Uncharacterized protein (CHLRE_12g554103v5), Chlamydomonas reinhardtii

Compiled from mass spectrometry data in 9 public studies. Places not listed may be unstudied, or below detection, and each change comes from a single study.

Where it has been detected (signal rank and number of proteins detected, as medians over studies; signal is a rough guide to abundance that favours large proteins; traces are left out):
- cultured cells [#1700 of 3100 (8 studies, middle half 1600 to 2400)]

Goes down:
- very low CO2 (24 h) vs high CO2, in wild type, in Chlamydomonas reinhardtii CC-4349 cells grown photoautotrophically: 2.5-fold (n=6)
- very low CO2 (24 h) vs high CO2, in CP12 deletion mutant, in Chlamydomonas reinhardtii CC-4349 cells grown photoautotrophically: 2.2-fold (n=6)

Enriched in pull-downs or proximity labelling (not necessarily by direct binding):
- uL5c-HA pull-down vs untagged control, both after 15 min at 40 °C, in anti-HA pull-downs of plastid ribosomes (uL5c-HA) from Chlamydomonas reinhardtii CC-1690 cells vs anti-HA pull-downs from Chlamydomonas reinhardtii CC-1690 cells without HA-tagged protein: quantified only in L5-HA 15 min heat (n=3)